Gbp8 Guanylate-binding protein 8 in Mus musculus [Q2V6D6]

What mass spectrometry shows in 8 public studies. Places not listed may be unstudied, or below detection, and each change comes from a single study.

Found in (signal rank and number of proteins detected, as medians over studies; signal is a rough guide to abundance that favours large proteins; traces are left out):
* ileum	rank 1000 of 1600 (1 study)
* CD4+ T cells	rank 2600 of 7500 (2 studies, 1300 to 3900)
* brain endothelial cells	rank 2000 of 3100 (1 study)
* Th2 cells	rank 3200 of 7100 (1 study)
* heart	rank 3100 of 6000 (1 study)

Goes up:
* spleen of C57BL/6J mice; 4 weeks vs 1 week of age: quantified only in 4 weeks (n=10)
* spleen of C57BL/6J mice; 8 weeks vs 4 weeks of age: 1.5x (n=10)

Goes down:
* primary CD4+ T cells from mice transduced with a Foxk1 vector vs primary CD4+ T cells from mice transduced with an empty vector; FOXK1 overexpression vs empty vector, both activated with CD3/CD28 for 48 h: 1.6x (n=4)
* primary CD4+ T cells from mice transduced with an empty vector; CD3/CD28 activation for 24 h vs non-stimulated, empty vector: 2.3x (n=4)
* primary CD4+ T cells from mice transduced with an empty vector; CD3/CD28 activation for 48 h vs non-stimulated, empty vector: 2.7x (n=4)
* CD8+ T cells from wild-type mice; CD3/CD28 stimulation for 48 h vs not stimulated, Foxk1 knockout: 6.8x (n=4)